# sec61b – Protein transport protein Sec61 subunit beta in Xenopus tropicalis

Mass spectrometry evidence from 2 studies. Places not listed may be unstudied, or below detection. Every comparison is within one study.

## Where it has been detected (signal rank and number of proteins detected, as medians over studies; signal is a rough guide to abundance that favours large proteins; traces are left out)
toe tip with claw — rank 1100 of 2100 (1 study)
embryo — rank 1000 of 1900 (1 study)
back skin — rank 1200 of 2100 (1 study)
toe tip — rank 1500 of 2300 (1 study)